Endogenous peptidome of pancreas from C57BL/6J mice on a low-fat diet [1-236 of 472]

Pancreas was taken from C57BL/6J mice on a low-fat control diet and heat-stabilized to block post-mortem proteolysis. Native peptides passing a molecular weight cut-off filter were identified by an enzyme-unspecific database search and grouped by precursor protein. The organ holds both digestive-enzyme-secreting acinar cells and hormone-producing islets.

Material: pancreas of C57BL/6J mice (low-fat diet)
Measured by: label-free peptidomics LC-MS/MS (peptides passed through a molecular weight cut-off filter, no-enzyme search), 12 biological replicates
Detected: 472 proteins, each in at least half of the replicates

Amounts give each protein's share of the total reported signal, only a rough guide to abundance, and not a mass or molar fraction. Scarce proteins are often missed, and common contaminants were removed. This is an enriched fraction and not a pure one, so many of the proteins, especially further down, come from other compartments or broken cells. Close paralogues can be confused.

Islet amyloid polypeptide (Iapp): 12%, usual location: secreted; Scavenger receptor cysteine-rich domain-containing protein DMBT1 (Dmbt1): 7.9%, usual location: secreted and cytoplasmic vesicle; Insulin-2 (Ins2): 7.4%, usual location: secreted; Pro-glucagon (Gcg): 6.3%, usual location: secreted; Chromogranin-A (Chga): 6.2%, usual location: cytoplasmic vesicle and secretory vesicle; Pancreatic triacylglycerol lipase (Pnlip): 4.1%, usual location: secreted; Pancreatic alpha-amylase 2a5 (Amy2a5): 4.1%, usual location: secreted and extracellular space; Insulin-1 (Ins1): 3.7%, usual location: secreted; Somatostatin (Sst): 2.4%, usual location: secreted; CUB and zona pellucida-like domain-containing protein 1 (Cuzd1): 2.3%, usual location: zymogen granule membrane; Vitamin K epoxide reductase complex subunit 1 (Vkorc1): 2.2%, usual location: endoplasmic reticulum; Protein disulfide-isomerase (P4hb): 2.2%, usual location: endoplasmic reticulum and melanosome; trypsin (Prss3b): 1.7%; Trypsin-4 (Try4): 1.3%, usual location: secreted and extracellular space; Cytochrome c oxidase subunit 7B, mitochondrial (Cox7b): 1.2%, usual location: mitochondrion; Eukaryotic translation initiation factor 5A-1 (Eif5a): 1.2%, usual location: cytoplasm and nucleus; Mast cell protease 4 (Mcpt4): 1.2%; Serine protease inhibitor Kazal-type 1 (Spink1): 1.1%, usual location: secreted; Hypoxia up-regulated protein 1 (Hyou1): 0.91%, usual location: endoplasmic reticulum; Colipase (Clps): 0.9%, usual location: secreted; Small ribosomal subunit protein eS21 (Rps21): 0.81%, usual location: cytoplasm and cytosol.
Secretogranin-2 (Scg2): 0.76%, usual location: secreted; Endoplasmic reticulum chaperone BiP (Hspa5): 0.69%, usual location: endoplasmic reticulum and melanosome; Albumin (Alb): 0.68%, usual location: secreted; Ribonuclease pancreatic (Rnase1): 0.68%, usual location: secreted; Secretogranin-3 (Scg3): 0.67%, usual location: cytoplasmic vesicle and secretory vesicle; Small ribosomal subunit protein eS32 (Rpl41): 0.67%, usual location: cytoplasm; Keratin, type II cytoskeletal 8 (Krt8): 0.64%, usual location: cytoplasm and nucleus; Cathepsin D (Ctsd): 0.61%, usual location: lysosome and melanosome; Cytochrome c oxidase subunit 6A1, mitochondrial (Cox6a1): 0.61%, usual location: mitochondrion; Small ribosomal subunit protein uS12 (Rps23): 0.6%, usual location: cytoplasm and cytosol; Histone H2A type 1-P (Hist1h2ap/Hist1h2ao/Hist1h2an/…): 0.54%, usual location: nucleus and chromosome; Nuclear protein 1 (Nupr1): 0.53%, usual location: nucleus and cytoplasm; ATP synthase F(0) complex subunit e, mitochondrial (Atp5me): 0.48%, usual location: mitochondrion; Large ribosomal subunit protein eL38 (Rpl38): 0.47%, usual location: cytoplasm; Vimentin (Vim): 0.46%, usual location: cytoplasm and cytoskeleton; Secretogranin-1 (Chgb): 0.44%, usual location: secreted; Actin, cytoplasmic 1 (Actb): 0.39%, usual location: cytoplasm and cytoskeleton; Keratin, type I cytoskeletal 18 (Krt18): 0.39%, usual location: nucleus and cytoplasm; Neuroendocrine convertase 2 (Pcsk2): 0.38%, usual location: cytoplasmic vesicle and secretory vesicle; Anionic trypsin-2 (Prss2): 0.37%, usual location: secreted and extracellular space; Hemoglobin subunit alpha (Hba): 0.36%.
Small ribosomal subunit protein eS28 (Rps28): 0.34%, usual location: cytoplasm and cytosol; Thymosin beta-4 (Tmsb4x): 0.34%, usual location: cytoplasm and cytoskeleton; Eukaryotic translation initiation factor 4H (Eif4h): 0.34%, usual location: cytoplasm and perinuclear region; Death-associated protein 1 (Dap): 0.3%; Endoplasmin (Hsp90b1): 0.29%, usual location: endoplasmic reticulum and sarcoplasmic reticulum lumen; Peptidyl-prolyl cis-trans isomerase A (Ppia): 0.28%, usual location: cytoplasm and secreted; Carboxypeptidase A1 (Cpa1): 0.28%, usual location: secreted; Large ribosomal subunit protein uL4 (Rpl4): 0.25%, usual location: cytoplasm; Bile salt-activated lipase (Cel): 0.25%, usual location: secreted; Large ribosomal subunit protein P2 (Rplp2): 0.24%; Syncollin (Sycn): 0.24%, usual location: zymogen granule membrane and zymogen granule lumen; Small ribosomal subunit protein eS19 (Rps19): 0.24%, usual location: cytoplasm and nucleus; Protein transport protein Sec61 subunit beta (Sec61b): 0.23%, usual location: endoplasmic reticulum; Large ribosomal subunit protein eL31 (Rpl31): 0.23%, usual location: cytoplasm; Protein disulfide-isomerase A2 (Pdia2): 0.23%, usual location: endoplasmic reticulum; Cytochrome c oxidase subunit 5A, mitochondrial (Cox5a): 0.23%, usual location: mitochondrion; Large ribosomal subunit protein eL13 (Rpl13): 0.23%, usual location: cytoplasm; Chymotrypsin-like elastase family member 1 (Cela1): 0.21%, usual location: secreted; Small ribosomal subunit protein eS25 (Rps25): 0.2%, usual location: cytoplasm; Cathepsin B (Ctsb): 0.2%, usual location: lysosome and melanosome; Large ribosomal subunit protein eL29 (Rpl29): 0.19%, usual location: cytoplasm.
Histone H2B type 1-C/E/G (H2bc4): 0.18%, usual location: nucleus and chromosome; Transgelin (Tagln): 0.18%, usual location: cytoplasm; Hepcidin-2 (Hamp2/Hamp): 0.18%, usual location: secreted; Mast cell carboxypeptidase A (Cpa3): 0.18%, usual location: cytoplasmic vesicle and secretory vesicle; Serpin B10 (Serpinb3b): 0.17%; Glutathione S-transferase P 1 (Gstp1/Gstp2): 0.17%, usual location: cytoplasm and mitochondrion; Cystatin-B (Cstb): 0.16%, usual location: cytoplasm; Kallikrein-1 (Klk1): 0.16%; ATP synthase peripheral stalk subunit F6, mitochondrial (Atp5pf): 0.16%, usual location: mitochondrion; Inactive pancreatic lipase-related protein 1 (Pnliprp1): 0.15%, usual location: secreted; Ribosome-binding protein 1 (Rrbp1): 0.15%, usual location: endoplasmic reticulum; Leucine-rich repeat-containing protein 59 (Lrrc59): 0.15%, usual location: microsome membrane and endoplasmic reticulum; Sigma intracellular receptor 2 (Tmem97): 0.14%, usual location: rough endoplasmic reticulum membrane and nucleus; Serpin I2 (Serpini2): 0.14%, usual location: secreted; Endoplasmic reticulum resident protein 27 (Erp27): 0.14%, usual location: endoplasmic reticulum; Acyl-CoA-binding protein (Dbi): 0.13%, usual location: endoplasmic reticulum and Golgi; DnaJ homolog subfamily C member 3 (Dnajc3): 0.13%, usual location: endoplasmic reticulum; Coatomer subunit epsilon (Cope): 0.13%, usual location: cytoplasm and Golgi; Pancreatic lipase-related protein 2 (Pnliprp2): 0.13%, usual location: secreted and zymogen granule membrane; Peptide YY (Pyy): 0.13%, usual location: secreted; Chymotrypsinogen B (Ctrb1): 0.13%, usual location: secreted and extracellular space.
Elongation factor 1-alpha 1 (Eef1a1): 0.13%, usual location: cytoplasm and nucleus; Large ribosomal subunit protein uL10 (Rplp0): 0.13%, usual location: nucleus and cytoplasm; Nucleobindin-2 (Nucb2): 0.12%, usual location: cytoplasm and perikaryon; Xaa-Arg dipeptidase (Pm20d2): 0.12%; Elongation factor 1-beta (Eef1b): 0.12%; Large ribosomal subunit protein eL24 (Rpl24): 0.12%, usual location: cytoplasm; Stromal cell-derived factor 2-like protein 1 (Sdf2l1): 0.12%, usual location: endoplasmic reticulum; Carboxypeptidase B (Cpb1): 0.11%; Protein disulfide-isomerase A6 (Pdia6): 0.11%, usual location: endoplasmic reticulum and cell membrane; Cytochrome c oxidase subunit 8A, mitochondrial (Cox8a): 0.11%, usual location: mitochondrion; Gamma-glutamyl hydrolase (Ggh): 0.11%, usual location: secreted and extracellular space; Multiple coagulation factor deficiency protein 2 homolog (Mcfd2): 0.11%, usual location: endoplasmic reticulum and Golgi; 10 kDa heat shock protein, mitochondrial (Hspe1): 0.11%, usual location: mitochondrion; Alanine--tRNA ligase, cytoplasmic (Aars1): 0.11%, usual location: cytoplasm and nucleus; Protein disulfide-isomerase A5 (Pdia5): 0.1%, usual location: endoplasmic reticulum; Chymotrypsin-like elastase family member 2A (Cela2a): 0.1%, usual location: secreted; ProSAAS (Pcsk1n): 0.1%, usual location: secreted and Golgi; Calreticulin (Calr): 0.1%, usual location: endoplasmic reticulum and cytoplasm; Ferritin light chain 1 (Ftl1): 0.099%, usual location: cytoplasm and cytoplasmic vesicle; Leukocyte elastase inhibitor A (Serpinb1a): 0.092%, usual location: secreted and cytoplasm; Endoplasmic reticulum resident protein 29 (Erp29): 0.091%, usual location: endoplasmic reticulum and melanosome.
GTP:AMP phosphotransferase AK3, mitochondrial (Ak3): 0.09%, usual location: mitochondrion; NADH dehydrogenase [ubiquinone] iron-sulfur protein 5 (Ndufs5): 0.083%, usual location: mitochondrion; Small ribosomal subunit protein eS10 (Rps10): 0.083%, usual location: cytoplasm and nucleus; Translocon-associated protein subunit gamma (Ssr3): 0.081%, usual location: endoplasmic reticulum; Cystatin-C (Cst3): 0.079%, usual location: secreted; Chymase (Cma1): 0.078%, seen in 11 of 12, usual location: secreted and cytoplasmic granule; Neuroendocrine convertase 1 (Pcsk1): 0.077%, usual location: cytoplasmic vesicle and secretory vesicle; Protein canopy homolog 3 (Cnpy3): 0.075%, usual location: endoplasmic reticulum; Proteasome subunit beta type-6 (Psmb6): 0.075%, usual location: cytoplasm and nucleus; Dolichyl-diphosphooligosaccharide--protein glycosyltransferase subunit 1 (Rpn1): 0.074%, usual location: endoplasmic reticulum; Islet cell autoantigen 1 (Ica1): 0.074%, usual location: cytoplasm and cytosol; Small ribosomal subunit protein uS17 (Rps11): 0.072%, usual location: cytoplasm and nucleus; Thioredoxin domain-containing protein 5 (Txndc5): 0.071%, usual location: endoplasmic reticulum; Small ribosomal subunit protein uS5 (Rps2): 0.071%, usual location: cytoplasm and nucleus; Transmembrane protein 263 (Tmem263): 0.071%, usual location: membrane; Chymotrypsin-like elastase family member 3B (Cela3b): 0.07%; Cytochrome c oxidase subunit NDUFA4 (Ndufa4): 0.069%, usual location: mitochondrion; Eukaryotic translation initiation factor 1 (Eif1): 0.066%, usual location: cytoplasm; Beta-globin (Hbb-bs): 0.062%; Receptor expression-enhancing protein 5 (Reep5): 0.062%, usual location: endoplasmic reticulum and sarcoplasmic reticulum membrane; Translationally-controlled tumor protein (Tpt1): 0.061%, usual location: cytoplasm.
Neuroendocrine protein 7B2 (Scg5): 0.06%, usual location: secreted; Stress-associated endoplasmic reticulum protein 1 (Serp1/Serp2): 0.06%, usual location: membrane and endoplasmic reticulum; Clusterin (Clu): 0.06%, usual location: secreted and nucleus; Large ribosomal subunit protein eL30 (Rpl30): 0.06%, usual location: cytoplasm; Clathrin light chain A (Clta): 0.059%, usual location: cytoplasmic vesicle membrane and membrane; Eukaryotic translation initiation factor 3 subunit G (Eif3g): 0.057%, usual location: cytoplasm and nucleus; EH domain-binding protein 1-like protein 1 (Ehbp1l1): 0.057%, usual location: endosome and recycling endosome; MAPK-interacting and spindle-stabilizing protein-like (Mapk1ip1l): 0.057%; Ribonuclease T2-B (Rnaset2b/Rnaset2a): 0.055%, usual location: secreted and lysosome; Cytochrome c oxidase subunit 7A2, mitochondrial (Cox7a2): 0.054%, usual location: mitochondrion; Solute carrier family 35 member B1 (Slc35b1): 0.052%, usual location: endoplasmic reticulum; Apolipoprotein A-II (Apoa2): 0.051%, usual location: secreted; Dolichyl-diphosphooligosaccharide--protein glycosyltransferase subunit 4 (Ost4): 0.051%, usual location: endoplasmic reticulum; Lysosomal alpha-mannosidase (Man2b1): 0.05%, usual location: lysosome; Galanin peptides (Gal): 0.05%, seen in 10 of 12, usual location: secreted; Urocortin-3 (Ucn3): 0.05%, usual location: secreted; Poly(rC)-binding protein 2 (Pcbp2): 0.049%, usual location: nucleus and cytoplasm; High mobility group protein B1 (Hmgb1): 0.049%, usual location: nucleus and cytoplasm; Small ribosomal subunit protein uS11 (Rps14): 0.048%, usual location: cytoplasm and nucleus; Small ribosomal subunit protein eS6 (Rps6): 0.048%, usual location: cytoplasm and nucleus; Non-histone chromosomal protein HMG-17 (Hmgn2): 0.048%, usual location: nucleus and cytoplasm.
Perilipin-3 (Plin3): 0.047%, usual location: lipid droplet and endosome membrane; Glucose-6-phosphate isomerase (Gpi): 0.047%, usual location: cytoplasm and secreted; Stress-70 protein, mitochondrial (Hspa9): 0.047%, usual location: mitochondrion and nucleus; Clathrin light chain B (Cltb): 0.046%, usual location: cytoplasmic vesicle membrane and membrane; Thymosin beta-10 (Tmsb10): 0.045%, usual location: cytoplasm and cytoskeleton; Prothymosin alpha (Ptma): 0.045%, usual location: nucleus; NADH dehydrogenase [ubiquinone] 1 subunit C1, mitochondrial (Ndufc1): 0.045%, usual location: mitochondrion; Prenylated Rab acceptor protein 1 (Rabac1): 0.043%, usual location: cell membrane and cytoplasm; Large ribosomal subunit protein P1 (Rplp1): 0.042%; Ubiquitin-like FUBI-ribosomal protein eS30 fusion protein (Fau): 0.041%, usual location: nucleus and cytoplasm; Claudin-3 (Cldn3): 0.041%, usual location: cell junction and tight junction; Alpha-1-antitrypsin 1-5 (Serpina1e): 0.041%, usual location: secreted; Serine (or cysteine) peptidase inhibitor, clade A, member 1C (Serpina1c): 0.04%; ADP-ribosylation factor GTPase-activating protein 3 (Arfgap3): 0.04%, usual location: cytoplasm and Golgi; Large ribosomal subunit protein eL14 (Rpl14): 0.039%, seen in 10 of 12, usual location: cytoplasm; Large ribosomal subunit protein eL19 (Rpl19): 0.039%, usual location: cytoplasm; Prostasin (Prss8): 0.039%, usual location: cell membrane and secreted; Ferritin heavy chain (Fth1): 0.038%, usual location: cytoplasm and cytoplasmic vesicle; Large ribosomal subunit protein uL30 (Rpl7): 0.036%, usual location: cytoplasm; Ribonuclease inhibitor (Rnh1): 0.035%, usual location: cytoplasm and nucleus; ATP synthase peripheral stalk subunit d, mitochondrial (Atp5pd): 0.035%, usual location: mitochondrion.
Cysteine and glycine-rich protein 1 (Csrp1): 0.034%, usual location: nucleus; Calcium/calmodulin-dependent protein kinase type 1D (Camk1d): 0.034%, usual location: cytoplasm and nucleus; UV excision repair protein RAD23 homolog B (Rad23b): 0.031%, usual location: nucleus and cytoplasm; Profilin-1 (Pfn1): 0.031%, usual location: cytoplasm and cytoskeleton; Golgi-specific brefeldin A-resistance guanine nucleotide exchange factor 1 (Gbf1): 0.03%, usual location: Golgi and endoplasmic reticulum; Translocating chain-associated membrane protein 1 (Tram1): 0.029%, usual location: endoplasmic reticulum; NADH dehydrogenase [ubiquinone] 1 alpha subcomplex subunit 1 (Ndufa1): 0.028%, usual location: mitochondrion; Vigilin (Hdlbp): 0.027%, usual location: cytoplasm and nucleus; Eukaryotic translation initiation factor 3 subunit J-A (Eif3j1/Eif3j2): 0.026%, usual location: cytoplasm; Signal recognition particle 9 kDa protein (Srp9): 0.026%, usual location: cytoplasm; Fibrinogen alpha chain (Fga): 0.026%, usual location: secreted; Small ribosomal subunit protein uS19 (Rps15): 0.026%, usual location: cytoplasm; ATP synthase F(0) complex subunit a (Mtatp6): 0.026%, usual location: mitochondrion; Microtubule-associated protein 2 (Map2): 0.025%, usual location: cytoplasm and cytoskeleton; Calpastatin (Cast): 0.025%; Transgelin-2 (Tagln2): 0.025%; Histone H4 (H4c1): 0.025%, seen in 10 of 12, usual location: nucleus and chromosome; DnaJ homolog subfamily C member 5 (Dnajc5): 0.025%, usual location: cytoplasm and cytosol; Thioredoxin domain-containing protein 15 (Txndc15): 0.025%, usual location: cell projection and cilium membrane; Small EDRK-rich factor 2 (Serf2): 0.024%, seen in 11 of 12; ATP synthase peripheral stalk subunit b, mitochondrial (Atp5pb): 0.024%, usual location: mitochondrion.
Histone H2A.J (H2aj): 0.024%, usual location: nucleus and chromosome; Radixin (Rdx): 0.024%, usual location: cell membrane and cytoplasm; Legumain (Lgmn): 0.024%, usual location: lysosome; Enoyl-CoA hydratase, mitochondrial (Echs1): 0.023%, usual location: mitochondrion; Endoplasmic reticulum resident protein 44 (Erp44): 0.023%, usual location: endoplasmic reticulum; Peptidyl-prolyl cis-trans isomerase E (Ppie): 0.023%, seen in 10 of 12, usual location: nucleus; Golgi reassembly-stacking protein 2 (Gorasp2): 0.023%, usual location: Golgi and endoplasmic reticulum; RIKEN cDNA 1810009J06 gene (1810009J06Rik): 0.022%, seen in 11 of 12; Tumor protein D52 (Tpd52): 0.022%; Protein S100-A10 (S100a10): 0.022%; Myosin regulatory light chain 12B (Myl12b/Myl9): 0.022%, seen in 9 of 12; Large ribosomal subunit protein eL32 (Rpl32): 0.022%, usual location: cytoplasm; Calpain small subunit 1 (Capns1): 0.021%, usual location: cytoplasm and cell membrane; Ubiquitin-ribosomal protein eL40 fusion protein (Uba52): 0.021%, usual location: cytoplasm and nucleus; T-complex protein 1 subunit gamma (Cct3): 0.021%, seen in 11 of 12, usual location: cytoplasm; Cytochrome b-c1 complex subunit Rieske, mitochondrial (Uqcrfs1): 0.021%, usual location: mitochondrion; Poly(rC)-binding protein 1 (Pcbp1): 0.021%, usual location: nucleus and cytoplasm; Protein transport protein Sec31A (Sec31a): 0.02%, usual location: cytoplasm and cytoplasmic vesicle; Small ribosomal subunit protein uS7 (Rps5): 0.02%, usual location: cytoplasm and nucleus; Methylmalonate-semialdehyde/malonate-semialdehyde dehydrogenase [acylating], mitochondrial (Aldh6a1): 0.02%, usual location: mitochondrion; Myelin basic protein (Mbp): 0.02%, usual location: myelin membrane and cytoplasm.
Epididymis-specific alpha-mannosidase (Man2b2): 0.02%, usual location: secreted; Peroxiredoxin-4 (Prdx4): 0.02%, usual location: cytoplasm and endoplasmic reticulum; Ester hydrolase C11orf54 homolog (Q91V76): 0.02%, usual location: nucleus and cytoplasm; Coiled-coil-helix-coiled-coil-helix domain containing 10 (Chchd10): 0.019%; Proenkephalin-B (Pdyn): 0.019%, seen in 11 of 12, usual location: secreted; Signal peptidase complex subunit 2 (Spcs2): 0.019%, usual location: endoplasmic reticulum; Thioredoxin-like protein 1 (Txnl1): 0.019%, usual location: cytoplasm and nucleus; Large ribosomal subunit protein eL43 (Rpl37a): 0.019%, seen in 11 of 12, usual location: cytoplasm; ATP synthase F(1) complex subunit delta, mitochondrial (Atp5f1d): 0.019%, seen in 11 of 12, usual location: mitochondrion; Uncharacterized protein (C730034F03Rik): 0.019%; Small ribosomal subunit protein eS17 (Rps17): 0.018%, usual location: cytoplasm and nucleus; Small ribosomal subunit protein eS27-like (Rps27l): 0.018%; Secreted frizzled-related protein 3 (Frzb): 0.018%, seen in 11 of 12, usual location: secreted; Caveolae-associated protein 2 (Cavin2): 0.018%, usual location: cytoplasm and cytosol; Beta-2-microglobulin (B2m): 0.017%, usual location: secreted; Staphylococcal nuclease domain-containing protein 1 (Snd1): 0.017%, usual location: cytoplasm and nucleus; NADH dehydrogenase [ubiquinone] flavoprotein 3, mitochondrial (Ndufv3): 0.017%, usual location: mitochondrion; Ran-specific GTPase-activating protein (Ranbp1): 0.017%; Large ribosomal subunit protein uL18 (Rpl5): 0.017%, usual location: cytoplasm and nucleus; Serine/threonine-protein phosphatase PP1-beta catalytic subunit (Ppp1cb): 0.016%, seen in 10 of 12, usual location: cytoplasm and nucleus; Synaptophysin-like protein 1 (Sypl1): 0.016%, seen in 11 of 12, usual location: cytoplasmic vesicle membrane and melanosome.
Small ribosomal subunit protein uS8 (Rps15a): 0.016%, seen in 10 of 12, usual location: cytoplasm and nucleus; Dolichyl-diphosphooligosaccharide--protein glycosyltransferase 48 kDa subunit (Ddost): 0.016%, usual location: endoplasmic reticulum; Lithostathine-1 (Reg1): 0.016%, usual location: secreted; Chymopasin (Ctrl): 0.015%, seen in 11 of 12; Mesencephalic astrocyte-derived neurotrophic factor (Manf): 0.015%, usual location: secreted and endoplasmic reticulum.

Peptides from islet hormone precursors (islet amyloid polypeptide, insulin-1 and -2, proglucagon, somatostatin) and from the granin chromogranin-A lead the list. Acinar digestive enzymes such as amylase, pancreatic lipase, trypsins, colipase and bile salt-activated lipase appear alongside them. Albumin and hemoglobin fragments derive from blood in the tissue.